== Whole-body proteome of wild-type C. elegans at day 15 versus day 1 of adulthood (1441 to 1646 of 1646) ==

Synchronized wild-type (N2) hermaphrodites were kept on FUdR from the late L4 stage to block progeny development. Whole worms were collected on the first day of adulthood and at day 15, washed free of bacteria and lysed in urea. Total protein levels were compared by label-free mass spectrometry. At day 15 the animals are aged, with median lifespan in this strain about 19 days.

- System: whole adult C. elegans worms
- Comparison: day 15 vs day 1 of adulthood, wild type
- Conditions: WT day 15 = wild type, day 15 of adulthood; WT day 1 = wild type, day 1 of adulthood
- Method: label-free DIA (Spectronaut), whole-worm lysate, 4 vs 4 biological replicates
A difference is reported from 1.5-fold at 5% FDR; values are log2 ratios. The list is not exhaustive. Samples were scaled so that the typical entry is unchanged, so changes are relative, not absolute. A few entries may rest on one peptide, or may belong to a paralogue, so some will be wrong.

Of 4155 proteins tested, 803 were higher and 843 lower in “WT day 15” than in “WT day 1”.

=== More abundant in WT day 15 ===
gene name	protein	log2 fold change	replicates agreeing
C50D2.7	Probable ADP-dependent glucokinase	+0.7	4/4
dcap-1	mRNA-decapping enzyme 1	+0.7	4/4
cbd-1	Chitin-binding domain protein cbd-1	+0.7	4/4
wip-1	Wiskott-Aldrich syndrome protein (WASP)-Interacting Protein and gene assignment	+0.7	4/4
aipl-1	AIP1 (Actin Interacting Protein 1) Like	+0.7	4/4
otub-3	OTUBain deubiquitylating protease homolog	+0.7	4/4
CELE_F45F2.9	5'-deoxynucleotidase HDDC2	+0.7	4/4
nath-10	RNA cytidine acetyltransferase	+0.7	4/4
elb-1	ELongin B	+0.7	4/4
cec-7	C.Elegans Chromodomain protein	+0.7	4/4
alx-1	Apoptosis-linked gene 2-interacting protein X 1	+0.7	4/4
CELE_Y39A3CL.3	C4-dicarboxylate ABC transporter	+0.7	4/4
emb-9	Collagen alpha-1(IV) chain	+0.7	4/4
ZK632.4	Probable mannose-6-phosphate isomerase	+0.7	4/4
pqn-39	Prion-like-(Q/N-rich)-domain-bearing protein	+0.7	4/4
dpy-30	Dosage compensation protein dpy-30	+0.7	4/4
CELE_T03D8.6	Gamma-glutamyltranspeptidase 1	+0.7	4/4
CELE_Y54E10BR.5	Signal peptidase complex catalytic subunit SEC11	+0.7	4/4
nex-2	Annexin	+0.7	4/4
sqst-1	SeQueSTosome related	+0.7	4/4
uba-1	UBA (Human ubiquitin) related	+0.7	4/4
cysl-4	Cysteine synthase	+0.7	4/4
CELE_F19F10.9	SNU (Yeast Small NUclear ribonucleoprotein associated) homolog	+0.7	4/4
smg-4	Suppressor with Morphological effect on Genitalia	+0.7	4/4
wdfy-2	WD repeat and FYVE domain-containing protein 2	+0.7	4/4
mcm-3	DNA helicase	+0.7	4/4
C04C11.1	SCP domain-containing protein	+0.7	4/4
CELE_Y38E10A.22	Armadillo-type protein	+0.7	4/4
CELE_Y44E3A.6	FHA domain-containing protein	+0.7	4/4
maph-1.2	Microtubule-Associated Protein Homolog	+0.7	4/4
lec-2	32 kDa GBP	+0.7	4/4
CELE_F52B5.2	Protein kinase domain-containing protein	+0.7	4/4
unc-85	Probable histone chaperone asf-1	+0.7	4/4
eif-1	Eukaryotic Initiation Factor	+0.7	4/4
npp-21	Nuclear Pore complex Protein	+0.7	4/4
prp-3	Yeast PRP (Splicing factor) related	+0.7	4/4
CELE_F56A8.3	Disease resistance R13L4/SHOC-2-like LRR domain-containing protein	+0.7	4/4
sdz-27	SKN-1 Dependent Zygotic transcript	+0.7	4/4
pqn-83	Prion-like-(Q/N-rich)-domain-bearing protein	+0.7	4/4
CELE_T23H2.3	Transcription termination factor 2	+0.7	3/3
5N226	Putative low density lipoprotein receptor associated protein (37.4 kD)	+0.7	4/4
nas-11	Zinc metalloproteinase nas-11	+0.7	4/4
C39E9.8	DUF19 domain-containing protein	+0.7	4/4
clec-87	C-type lectin domain-containing protein 87	+0.7	4/4
B0035.1	BED-type domain-containing protein	+0.7	4/4
lrp-1	Low-density lipoprotein receptor-related protein	+0.7	4/4
top-2	DNA topoisomerase 2 top-2	+0.7	4/4
snf-3	Sodium- and chloride-dependent betaine transporter	+0.7	4/4
ZK1098.4	Translation initiation factor eIF2B subunit alpha	+0.7	4/4
rpa-1	Probable replication factor A 73 kDa subunit	+0.7	4/4
mboa-6	Lysophospholipid acyltransferase 5	+0.7	4/4
mig-6	Papilin	+0.7	4/4
CELE_T08G11.1	Vacuolar protein sorting-associated protein 13	+0.7	4/4
ZK353.9	PITH domain-containing protein ZK353.9	+0.7	4/4
cpt-1	Carnitine Palmitoyl Transferase	+0.7	4/4
skr-3	Skp1-related protein	+0.7	4/4
cpz-2	CathePsin Z	+0.7	4/4
mcm-2	DNA helicase	+0.7	4/4
hex-2	HEXosaminidase	+0.7	4/4
rab-11.1	Ras-related protein rab-11.1	+0.7	4/4
ppw-1	Piwi-like protein	+0.7	4/4
CELE_H40L08.1	UBX domain-containing protein	+0.7	4/4
mtr-4	mRNA transport homolog 4	+0.7	4/4
vps-2	Related to yeast Vacuolar Protein Sorting factor	+0.7	4/4
lsm-8	LSM Sm-like protein	+0.6	4/4
CELE_Y43C5A.2	Fibrinogen C-terminal domain-containing protein	+0.6	4/4
glod-4	Glyoxalase 1	+0.6	4/4
nlp-10	Neuropeptide-Like Protein	+0.6	2/2
CELE_K10C3.5	Elongation factor-like 1	+0.6	4/4
arl-8	ADP-ribosylation factor-like protein 8B	+0.6	4/4
CELE_T09B4.5	Uncharacterized protein	+0.6	4/4
noah-1	NOmpA Homolog (Drosophila nompA: no mechanoreceptor potential A)	+0.6	4/4
fem-2	Protein phosphatase fem-2	+0.6	4/4
hip-1	Hsp-70 Interacting Protein homolog	+0.6	4/4
CELE_K03B8.6	Uncharacterized protein	+0.6	2/2
attf-2	AT hook Transcription Factor family	+0.6	4/4
lis-1	Lissencephaly-1 homolog	+0.6	4/4
C46C2.2	Major facilitator superfamily (MFS) profile domain-containing protein	+0.6	4/4
hcf-1	Host cell factor homolog hcf-1	+0.6	4/4
CELE_F53B3.6	RNA-binding protein 6	+0.6	4/4
col-181	COLlagen	+0.6	4/4
mec-12	Tubulin alpha-3 chain	+0.6	4/4
snap-29	Soluble NSF attachment protein 29	+0.6	4/4
dnc-3	DyNactin Complex component	+0.6	4/4
CELE_W05B5.1	Uncharacterized protein	+0.6	4/4
tbg-1	Tubulin gamma chain	+0.6	4/4
CELE_T21B10.3	THO complex subunit 2	+0.6	4/4
rpb-8	Probable DNA-directed RNA polymerases I, II, and III subunit RPABC3	+0.6	4/4
ncbp-1	Nuclear cap-binding protein subunit 1	+0.6	4/4
lgc-34	Ligand-Gated ion Channel	+0.6	4/4
ttr-30	TransThyretin-Related family domain	+0.6	4/4
tyms-1	Thymidylate synthase	+0.6	4/4
lim-8	LIM domain family	+0.6	4/4
ttr-50	TransThyretin-Related family domain	+0.6	4/4
inx-13	Innexin	+0.6	4/4
spd-5	Spindle-defective protein 5	+0.6	4/4
rnp-3	RNP (RRM RNA binding domain) containing	+0.6	4/4
abhd-11.2	ABHydrolase Domain containing homolog	+0.6	4/4
CELE_F21D5.1	Phosphoacetylglucosamine mutase	+0.6	4/4
npp-1	Nuclear Pore complex Protein	+0.6	4/4
CELE_T07C4.3	ANK_REP_REGION domain-containing protein	+0.6	4/4
isw-1	Chromatin-remodeling complex ATPase chain isw-1	+0.6	4/4
pezo-1	Piezo-type mechanosensitive ion channel component 1	+0.6	4/4
CELE_F22B8.7	MOSC domain-containing protein	+0.6	4/4
cerk-1	Ceramide kinase 1	+0.6	4/4
csc-1	Chromosome segregation and cytokinesis defective protein 1	+0.6	4/4
ufd-3	Ubiquitin fusion degradation protein 3 homolog	+0.6	4/4
gpdh-3	Probable glycerol-3-phosphate dehydrogenase, mitochondrial	+0.6	4/4

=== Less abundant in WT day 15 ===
gene name	description	log2 fold change	replicates agreeing
dhs-11	DeHydrogenases, Short chain	-0.7	4/4
gst-10	Glutathione S-transferase P 10	-0.7	4/4
nkat-3	Nematode Kynurenine AminoTransferase	-0.7	4/4
mai-2	ATPase inhibitor mai-2, mitochondrial	-0.7	4/4
CELE_F54D5.4	DUF19 domain-containing protein	-0.7	4/4
T25B9.9	6-phosphogluconate dehydrogenase, decarboxylating	-0.7	4/4
immt-2	MICOS complex subunit MIC60-2	-0.7	4/4
his-24	Histone 24	-0.7	4/4
pat-2	Integrin alpha pat-2	-0.7	4/4
CELE_T21H3.1	Fungal lipase-type domain-containing protein	-0.7	4/4
cey-2	C. Elegans Y-box	-0.7	4/4
alh-3	10-formyltetrahydrofolate dehydrogenase	-0.7	4/4
bckd-1A	2-oxoisovalerate dehydrogenase subunit alpha, mitochondrial	-0.7	4/4
CELE_T25B9.1	Aminotransferase class I/classII large domain-containing protein	-0.7	4/4
gfat-2	Glutamine-Fructose 6-phosphate AminoTransferase homolog	-0.7	4/4
pcp-3	Prolyl Carboxy Peptidase like	-0.7	4/4
phb-2	Mitochondrial prohibitin complex protein 2	-0.7	4/4
pycr-4	Putative pyrroline-5-carboxylate reductase 4	-0.7	4/4
pccb-1	Propionyl Coenzyme A Carboxylase Beta subunit	-0.7	4/4
mtch-1	MiTochondrial Carrier Homolog	-0.7	4/4
sar-1	Small COPII coat GTPase SAR1	-0.7	4/4
inf-1	Eukaryotic initiation factor 4A	-0.7	4/4
ampd-1	AMP deaminase	-0.7	4/4
atn-1	Alpha-actinin, sarcomeric	-0.7	4/4
T26C12.1	2-hydroxyacyl-CoA lyase 2	-0.7	4/4
dhp-1	Dihydropyrimidinase 1	-0.7	4/4
sucg-1	Succinate--CoA ligase [GDP-forming] subunit beta, mitochondrial	-0.7	4/4
C34E7.4	GM2 Activator Protein family member	-0.7	4/4
fasn-1	Fatty Acid SyNthase	-0.7	4/4
B0491.5	Complex I-B14.7	-0.7	4/4
immt-1	MICOS complex subunit MIC60-1	-0.7	4/4
CELE_W02D3.12	Succinate dehydrogenase assembly factor 4, mitochondrial	-0.7	4/4
CELE_Y69A2AR.18	F-ATPase gamma subunit	-0.7	4/4
SRP54	Signal recognition particle 54 kDa protein	-0.7	4/4
sams-3	Probable S-adenosylmethionine synthase 3	-0.7	4/4
alh-6	ALdehyde deHydrogenase	-0.7	4/4
CELE_Y50D4B.4	PAW domain-containing protein	-0.7	4/4
mrps-35	Mitochondrial Ribosomal Protein, Small	-0.7	4/4
acdh-9	Acyl CoA DeHydrogenase	-0.7	4/4
CELE_F21H7.5	Major sperm protein	-0.7	4/4
fars-1	Phenylalanyl Amino-acyl tRNA Synthetase	-0.7	4/4
ndx-6	Putative nudix hydrolase 6	-0.7	4/4
sco-1	SCO (Yeast Suppressor of Cytochrome Oxidase deficiency) homolog	-0.7	4/4
icl-1	Bifunctional glyoxylate cycle protein	-0.7	4/4
R12E2.11	Orotate phosphoribosyltransferase	-0.7	4/4
ddx-15	Pre-mRNA-splicing factor ATP-dependent RNA helicase ddx-15	-0.7	4/4
C14B9.2	Probable protein disulfide-isomerase A4	-0.7	4/4
suox-1	SUlfite OXidase	-0.7	4/4
erm-1	Moesin/ezrin/radixin homolog 1	-0.7	4/4
tomm-20	Mitochondrial import receptor subunit TOM20 homolog	-0.7	4/4
CELE_T14G8.3	Hypoxia up-regulated protein 1	-0.7	4/4
sph-1	SynaptoPHysin	-0.7	4/4
B0336.3	C3H1-type domain-containing protein	-0.6	4/4
CELE_T22C1.6	Transport and Golgi organization protein 1 homolog	-0.6	4/4
Y48A6B.3	Putative H/ACA ribonucleoprotein complex subunit 2-like protein	-0.6	4/4
dnj-20	DnaJ homolog dnj-20	-0.6	4/4
nsun-1	26S rRNA (cytosine-C(5))-methyltransferase nsun-1	-0.6	4/4
CELE_T01D3.6	IgGFc-binding protein-like	-0.6	4/4
tni-1	Troponin I 1	-0.6	4/4
tax-6	Serine/threonine-protein phosphatase 2B catalytic subunit	-0.6	4/4
rpn-8	Proteasome Regulatory Particle, Non-ATPase-like	-0.6	4/4
CELE_R02D3.1	Saccharopine dehydrogenase	-0.6	4/4
mrpl-24	Large ribosomal subunit protein uL24m	-0.6	4/4
sucl-2	Succinate--CoA ligase	-0.6	4/4
K02F3.2	Probable calcium-binding mitochondrial carrier K02F3.2	-0.6	4/4
asb-2	ATP synthase F(0) complex subunit B2, mitochondrial	-0.6	4/4
lonp-1	Lon protease homolog, mitochondrial	-0.6	4/4
hsp-75	Heat Shock Protein	-0.6	4/4
CELE_R13A5.10	CMP/dCMP-type deaminase domain-containing protein	-0.6	4/4
urm-1	Ubiquitin-related modifier 1 homolog	-0.6	4/4
CELE_T28F4.5	Mammalian cell Death Associated Protein related	-0.6	4/4
vha-6	V-type proton ATPase 116 kDa subunit a 3	-0.6	4/4
mtss-1	Single-stranded DNA-binding protein, mitochondrial	-0.6	4/4
pat-10	Paralysed Arrest at Two-fold	-0.6	4/4
bpnt-1	3'(2'), 5'-BisPhosphate NucleoTidase 1 homolog	-0.6	4/4
yop-1	Receptor expression-enhancing protein	-0.6	4/4
tpi-1	Triosephosphate isomerase	-0.6	4/4
rab-1	RAB family	-0.6	4/4
tag-151	Pre-rRNA-processing protein TSR1 homolog	-0.6	4/4
clik-1	CaLponIn-liKe proteins	-0.6	4/4
prp-19	Pre-mRNA-processing factor 19	-0.6	4/4
CELE_T08B1.1	Major facilitator superfamily (MFS) profile domain-containing protein	-0.6	4/4
CELE_K02D7.1	Purine nucleoside phosphorylase	-0.6	4/4
lin-10	Protein lin-10	-0.6	4/4
C27H6.8	MYG1 protein C27H6.8	-0.6	4/4
nuo-5	NADH Ubiquinone Oxidoreductase	-0.6	4/4
let-60	Ras protein let-60	-0.6	4/4
CELE_Y54G11A.2	Coiled-coil domain-containing protein 25	-0.6	4/4
F26H9.5	Probable phosphoserine aminotransferase	-0.6	4/4
Y53F4B.39	Beta-lactamase-like protein 2 homolog	-0.6	4/4
ifb-2	Intermediate filament protein ifb-2	-0.6	4/4
CELE_Y47G6A.21	DeHydrogenases, Short chain	-0.6	4/4
pbs-2	Proteasome subunit beta type	-0.6	4/4
eif-1.a	Eukaryotic Initiation Factor	-0.6	4/4
acs-13	Fatty Acid CoA Synthetase family	-0.6	4/4
cpz-1	Cathepsin Z-1	-0.6	4/4
ldh-1	L-lactate dehydrogenase	-0.6	4/4
map-1	Methionine aminopeptidase	-0.6	4/4